# PRPL18 (Plastid ribosomal protein L18), Chlamydomonas reinhardtii

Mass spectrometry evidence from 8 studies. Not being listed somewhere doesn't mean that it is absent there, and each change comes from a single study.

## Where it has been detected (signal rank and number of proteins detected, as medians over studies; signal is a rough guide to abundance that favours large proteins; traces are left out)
* cultured cells	#420 of 2000 (7 studies, 200 to 650)

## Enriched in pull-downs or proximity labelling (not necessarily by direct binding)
* HA-tagged uL5 pull-down (chloramphenicol) vs untagged control pull-down — anti-HA pull-downs from Chlamydomonas reinhardtii cells — 15x (n=3)
* HA-tagged uS3 pull-down (chloramphenicol) vs wild-type untagged control pull-down — anti-HA pull-downs from Chlamydomonas reinhardtii cells — 18x (n=3)